# Large ribosomal subunit protein uL1x (RPL10AC), Arabidopsis thaliana

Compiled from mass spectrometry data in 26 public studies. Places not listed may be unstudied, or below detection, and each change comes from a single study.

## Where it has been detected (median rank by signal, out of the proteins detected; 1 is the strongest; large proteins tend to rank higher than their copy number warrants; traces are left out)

- embryo | no. 490 of 1900 (1 study)
- whole plant | no. 1600 of 4600 (5 studies, 1300 to 2500)
- seedling (Arabidopsis thaliana with Actinacidiphila bryophytorum) | no. 1100 of 2400 (1 study)
- seed | no. 2100 of 7800 (1 study)
- seedling | no. 1700 of 5400 (6 studies, 200 to 3300)
- cultured cells | no. 1700 of 4700 (2 studies, 1700 to 1800)
- seedling (Arabidopsis thaliana with Actinacidiphila cocklensis) | no. 1200 of 2400 (1 study)
- leaf | no. 1800 of 3800 (2 studies, 1300 to 2400)
- root | no. 2600 of 6600 (5 studies, 1400 to 4600)

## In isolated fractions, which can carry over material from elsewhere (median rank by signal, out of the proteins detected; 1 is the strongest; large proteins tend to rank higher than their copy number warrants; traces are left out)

- seed, monosomes | no. 300 of 6300 (1 study)
- cultured cells, clathrin-coated vesicles | no. 830 of 3400 (1 study)

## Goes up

- 3-day-old Arabidopsis thaliana seedlings; bpg2 mutant with heterozygous uS10c deletion vs wild type: 3.5× (n=3)

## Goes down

- seeds of Arabidopsis thaliana accession Cvi-0 vs seeds of Arabidopsis thaliana accession Col-0; Cvi-0 vs Col-0, imbibed seeds, monosomal fraction: 5.8× (n=3)
- seeds of Arabidopsis thaliana accession Cvi-0 vs seeds of Arabidopsis thaliana accession Col-0; Cvi-0 vs Col-0, imbibed seeds, polysomal fraction: 5.2× (n=3)

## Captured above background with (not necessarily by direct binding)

- GFP-trap pull-downs from nuclei of Arabidopsis thaliana shoot tissue; CHR4 pull-down vs YFP alone: 9.3× (n=3)